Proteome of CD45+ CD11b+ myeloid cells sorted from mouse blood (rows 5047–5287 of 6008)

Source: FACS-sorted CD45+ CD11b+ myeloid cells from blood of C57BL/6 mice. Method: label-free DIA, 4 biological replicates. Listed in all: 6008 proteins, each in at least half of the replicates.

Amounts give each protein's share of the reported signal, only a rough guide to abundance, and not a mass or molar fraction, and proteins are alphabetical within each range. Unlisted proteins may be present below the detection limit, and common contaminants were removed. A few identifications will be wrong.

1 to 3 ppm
* Actin-related protein 8 (Actr8)
* Beta-1,3-galactosyltransferase 6 (B3galt6)
* CXXC-type zinc finger protein 1 (Cxxc1)
* Divergent protein kinase domain 1A (Dipk1a)
* Dickkopf-related protein 3 (Dkk3)
* Peroxisomal bifunctional enzyme (Ehhadh)
* Bis(5'-adenosyl)-triphosphatase enpp4 (Enpp4)
* Ergosterol biosynthetic protein 28 homolog (Erg28)
* Ecotropic viral integration site 5 like (Evi5l)
* FK506-binding protein-like (Fkbpl)
* Glycerol-3-phosphate acyltransferase 3 (Gpat3)
* BLOC-2 complex member HPS6 (Hps6)
* Integral membrane protein 2C (Itm2c)
* Kelch-like protein 18 (Klhl18)
* Protein lin-9 homolog (Lin9)
* Dual specificity mitogen-activated protein kinase kinase 6 (Map2k6)
* Methylcrotonoyl-CoA carboxylase subunit alpha, mitochondrial (Mccc1)
* Ubiquitin carboxyl-terminal hydrolase MINDY-1 (Mindy1)
* Multiple inositol polyphosphate phosphatase 1 (Minpp1)
* Diphosphomevalonate decarboxylase (Mvd)
* N-alpha-acetyltransferase 16, NatA auxiliary subunit (Naa16)
* Neurochondrin (Ncdn)
* NudC domain-containing protein 3 (Nudcd3)
* Protein-glucosylgalactosylhydroxylysine glucosidase (Pgghg)
* Pentatricopeptide repeat-containing protein 2, mitochondrial (Ptcd2)
* Geranylgeranyl transferase type-2 subunit alpha (Rabggta)
* Retinol-binding protein 1 (Rbp1)
* Rapamycin-insensitive companion of mTOR (Rictor)
* RRP12-like protein (Rrp12)
* Sentrin-specific protease 1 (Senp1)
* Protein SPT2 homolog (Spty2d1)
* Synaptotagmin-like protein 3 (Sytl3)
* Tyrosine-protein kinase Tec (Tec)
* TATA element modulatory factor (Tmf1)
* tRNA (guanine(10)-N(2))-methyltransferase TRMT11 (Trmt11)
* Tetratricopeptide repeat domain 32 (Ttc32)
* Tetratricopeptide repeat protein 39B (Ttc39b)
* NEDD8-conjugating enzyme UBE2F (Ube2f)
* Ceramide glucosyltransferase (Ugcg)
* Zinc finger TRAF-type-containing protein 1 (Zftraf1)
* Zinc finger FYVE domain-containing protein 1 (Zfyve1)
* Zinc finger protein 143 (Znf143)
* Protein zyg-11 homolog B (Zyg11b)

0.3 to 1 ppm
* ATP-binding cassette sub-family G member 1 (Abcg1)
* (Lyso)-N-acylphosphatidylethanolamine lipase (Abhd4)
* Protein Abitram (Abitram)
* Actin-binding LIM protein 1 (Ablim1)
* Acyl-CoA-binding domain-containing protein 5 (Acbd5)
* Aminoacylase-1 (Acy1)
* Protein argonaute-1 (Ago1)
* Axin interactor, dorsalization-associated protein (Aida)
* A-kinase anchoring protein 17A (Akap17a)
* RAC-gamma serine/threonine-protein kinase (Akt3)
* Anaphase-promoting complex subunit 7 (Anapc7)
* Ankyrin repeat and MYND domain-containing protein 2 (Ankmy2)
* AP-5 complex subunit mu-1 (Ap5m1)
* ADP-ribosylation factor-like protein 6-interacting protein 4 (Arl6ip4)
* Armadillo repeat-containing protein 6 (Armc6)
* Arylsulfatase K (Arsk)
* Sodium/potassium-transporting ATPase subunit alpha-4 (Atp1a4)
* Beta-1,4-galactosyltransferase 7 (B4galt7)
* BAG family molecular chaperone regulator 1 (Bag1)
* Bromodomain-containing protein 9 (Brd9)
* Peregrin (Brpf1)
* Glycoprotein-N-acetylgalactosamine 3-beta-galactosyltransferase 1 (C1galt1)
* Complement component C9 (C9)
* Calcineurin-binding protein cabin-1 (Cabin1)
* Carnosine N-methyltransferase (Carnmt1)
* Cell cycle progression protein 1 (Ccpg1)
* Cell surface glycoprotein CD200 receptor 1 (Cd200r1)
* Myeloid cell surface antigen CD33 (Cd33)
* Cell division cycle protein 27 homolog (Cdc27)
* CDK5 regulatory subunit-associated protein 3 (Cdk5rap3)
* Centromere protein N (Cenpn)
* Centromere protein P (Cenpp)
* Centrosomal protein 192 (Cep192)
* Centrosome-associated protein CEP250 (Cep250)
* H(+)/Cl(-) exchange transporter 3 (Clcn3)
* Coatomer subunit epsilon (Cope)
* Sterol 26-hydroxylase, mitochondrial (Cyp27a1)
* Cytochrome P450 CYP4F13 (Cyp4f13)
* Cytohesin-interacting protein (Cytip)
* mRNA-decapping enzyme 1A (Dcp1a)
* Peroxisomal 2,4-dienoyl-CoA reductase [(3E)-enoyl-CoA-producing] (Decr2)
* Probable ATP-dependent RNA helicase DHX35 (Dhx35)
* Divergent protein kinase domain 2A (Dipk2a)
* DnaJ homolog subfamily B member 12 (Dnajb12)
* DnaJ homolog subfamily C member 17 (Dnajc17)
* Dynamin-binding protein (Dnmbp)
* Dipeptidyl peptidase 2 (Dpp7)
* D-aminoacyl-tRNA deacylase 1 (Dtd1)
* D-aminoacyl-tRNA deacylase 2 (Dtd2)
* Segment polarity protein dishevelled homolog DVL-2 (Dvl2)
* Probable rRNA-processing protein EBP2 (Ebna1bp2)
* Ethylmalonyl-CoA decarboxylase (Echdc1)
* Evolutionarily conserved signaling intermediate in Toll pathway, mitochondrial (Ecsit)
* EGF-containing fibulin-like extracellular matrix protein 2 (Efemp2)
* EMILIN-1 (Emilin1)
* Ectopic P granules protein 5 homolog (Epg5)
* General transcription and DNA repair factor IIH helicase subunit XPD (Ercc2)
* Protein FAM98A (Fam98a)
* Free fatty acid receptor 2 (Ffar2)
* FERM domain-containing protein 8 (Frmd8)
* Alpha-ketoglutarate-dependent dioxygenase FTO (Fto)
* Gem-associated protein 5 (Gemin5)
* Guanine nucleotide-binding protein subunit beta-4 (Gnb4)
* Golgin subfamily A member 4 (Golga4)
* Glypican-4 (Gpc4)
* Maleylacetoacetate isomerase (Gstz1)
* General transcription factor IIH subunit 2 (Gtf2h2)
* Glycophorin-C (Gypc)
* 2-hydroxyacyl-CoA lyase 1 (Hacl1)
* Histone deacetylase 3 (Hdac3)
* 15-hydroxyprostaglandin dehydrogenase [NAD(+)] (Hpgd)
* Heparanase (Hpse)
* Intercellular adhesion molecule 1 (Icam1)
* Interferon-related developmental regulator 2 (Ifrd2)
* U3 small nucleolar ribonucleoprotein protein IMP3 (Imp3)
* Chromatin-remodeling ATPase INO80 (Ino80)
* Integrator complex subunit 7 (Ints7)
* Integrin alpha-1 (Itga1)
* BTB/POZ domain-containing adapter for CUL3-mediated RhoA degradation protein 3 (Kctd10)
* ER lumen protein-retaining receptor 2 (Kdelr2)
* Lysine-specific histone demethylase 1B (Kdm1b)
* Kinase D-interacting substrate of 220 kDa (Kidins220)
* Krueppel-like factor 2 (Klf2)
* Kelch-like protein 2 (Klhl2)
* Kelch-like protein 25 (Klhl25)
* Killer cell lectin-like receptor 7 (Klra7)
* Importin subunit alpha-1 (Kpna2)
* Lactase/phlorizin hydrolase (Lct)
* LIM domain-binding protein 1 (Ldb1)
* Lipase maturation factor 1 (Lmf1)
* Leucine-rich melanocyte differentiation-associated protein (Lrmda)
* Leucine-rich repeat-containing protein 41 (Lrrc41)
* U7 snRNA-associated Sm-like protein LSm10 (Lsm10)
* LYR motif-containing protein 4 (Lyrm4)
* Protein LZIC (Lzic)
* Mitogen-activated protein kinase kinase kinase 2 (Map3k2)
* Stress-activated protein kinase JNK (Mapk8)
* Microspherule protein 1 (Mcrs1)
* Enoyl-[acyl-carrier-protein] reductase, mitochondrial (Mecr)
* Mitochondrial intermediate peptidase (Mipep)
* Muskelin (Mkln1)
* Max-like protein X (Mlx)
* Vacuolar fusion protein MON1 homolog A (Mon1a)
* M-phase phosphoprotein 6 (Mphosph6)
* Large ribosomal subunit protein uL10m (Mrpl10)
* Large ribosomal subunit protein uL23m (Mrpl23)
* Large ribosomal subunit protein mL40 (Mrpl40)
* Small ribosomal subunit protein uS2m (Mrps2)
* NADH-ubiquinone oxidoreductase chain 5 (Mtnd5)
* Microsomal triglyceride transfer protein large subunit (Mttp)
* Nuclear receptor coactivator (Ncoa3)
* Nucleolar protein 14 (Nop14)
* Nuclear receptor subfamily 2 group C member 2 (Nr2c2)
* Nuclear speckle splicing regulatory protein 1 (Nsrp1)
* Peroxisomal coenzyme A diphosphatase NUDT7 (Nudt7)
* Nucleoporin p58/p45 (Nup58)
* Inositol polyphosphate 5-phosphatase OCRL (Ocrl)
* OTU domain-containing protein 4 (Otud4)
* Phosphofurin acidic cluster sorting protein 2 (Pacs2)
* Paralemmin-1 (Palm)
* Peptidyl-glycine alpha-amidating monooxygenase (Pam)
* Probable proline--tRNA ligase, mitochondrial (Pars2)
* Pre-mRNA cleavage complex 2 protein Pcf11 (Pcf11)
* PHD finger protein 1 (Phf1)
* Phosphatidylinositol 4-kinase beta (Pi4kb)
* Phosphatidylinositol 4-phosphate 3-kinase C2 domain-containing subunit alpha (Pik3c2a)
* Phosphatidylinositol 4,5-bisphosphate 3-kinase catalytic subunit alpha isoform (Pik3ca)
* 1-phosphatidylinositol 4,5-bisphosphate phosphodiesterase eta-1 (Plch1)
* Plexin-D1 (Plxnd1)
* Protein O-glucosyltransferase 1 (Poglut1)
* Protein O-linked-mannose beta-1,2-N-acetylglucosaminyltransferase 1 (Pomgnt1)
* Ribonuclease P protein subunit p29 (Pop4)
* POU domain, class 2, transcription factor 2 (Pou2f2)
* Papillary Renal Cell carcinoma (Translocation-associated) (Prcc)
* cGMP-dependent protein kinase 1 (Prkg1)
* Periodic tryptophan protein 2 homolog (Pwp2)
* UPF0688 protein C1orf174 homolog (Q80WR5)
* RalBP1-associated Eps domain-containing protein 2 (Reps2)
* DNA-binding protein Rfx5 (Rfx5)
* 40S ribosomal protein S4 (Rps4l)
* Ribosomal protein S6 kinase beta-1 (Rps6kb1)
* Ribonucleoside-diphosphate reductase subunit M2 B (Rrm2b)
* Ribosome biogenesis regulatory protein homolog (Rrs1)
* Rotatin (Rttn)
* N-terminal kinase-like protein (Scyl1)
* O-phosphoseryl-tRNA(Sec) selenium transferase (Sepsecs)
* Small EDRK-rich factor 2 (Serf2)
* Serine hydrolase-like protein (Serhl)
* Sphingosine-1-phosphate phosphatase 1 (Sgpp1)
* SH2 domain-containing protein 1B (Sh2d1b)
* Sialate O-acetylesterase (Siae)
* Src kinase-associated phosphoprotein 1 (Skap1)
* Natural resistance-associated macrophage protein 1 (Slc11a1)
* Sulfate transporter (Slc26a2)
* Zinc transporter 7 (Slc30a7)
* Proton-coupled amino acid transporter 1 (Slc36a1)
* Synaptosomal-associated protein 29 (Snap29)
* Smad nuclear-interacting protein 1 (Snip1)
* Spastin (Spast)
* Snf2-related CREBBP activator protein (Srcap)
* Lactosylceramide alpha-2,3-sialyltransferase (St3gal5)
* Stabilin-1 (Stab1)
* Signal transducing adapter molecule 2 (Stam2)
* Double-stranded RNA-binding protein Staufen homolog 1 (Stau1)
* Serine/threonine-protein kinase 25 (Stk25)
* TGF-beta-activated kinase 1 and MAP3K7-binding protein 2 (Tab2)
* TatD DNase domain containing 2 (Tatdn2)
* TBC1 domain family member 13 (Tbc1d13)
* TATA box-binding protein-like 1 (Tbpl1)
* Ribosome quality control complex subunit TCF25 (Tcf25)
* Transmembrane protein 168 (Tmem168)
* Transmembrane protein 19 (Tmem19)
* Transmembrane protein 214 (Tmem214)
* TNFAIP3-interacting protein 2 (Tnip2)
* TNF receptor-associated factor 6 (Traf6)
* Trem-like transcript 1 protein (Treml1)
* Tetraspanin-8 (Tspan8)
* Tetratricopeptide repeat protein 38 (Ttc38)
* Tetratricopeptide repeat protein 9C (Ttc9c)
* Speckle targeted PIP5K1A-regulated poly(A) polymerase (Tut1)
* Ubiquitin-protein ligase E3B (Ube3b)
* Uridine phosphorylase 1 (Upp1)
* Ubiquitin carboxyl-terminal hydrolase 16 (Usp16)
* Valine--tRNA ligase, mitochondrial (Vars2)
* Syndetin (Vps50)
* Vacuolar protein sorting-associated protein 54 (Vps54)
* Vesicle transport through interaction with t-SNAREs homolog 1A (Vti1a)
* WW domain-containing adapter protein with coiled-coil (Wac)
* WD repeat-containing protein 7 (Wdr7)
* WD repeat-containing protein 76 (Wdr76)
* WD repeat, SAM and U-box domain-containing protein 1 (Wdsub1)
* Protein YIPF4 (Yipf4)
* Zinc finger and BTB domain-containing protein 14 (Zbtb14)
* Zinc finger protein 41 (Zfp41)
* Zinc finger protein 869 (Zfp869)
* E3 ubiquitin-protein ligase ZFP91 (Zfp91)
* Zinc finger MYM-type protein 2 (Zmym2)
* Zinc finger protein 592 (Znf592)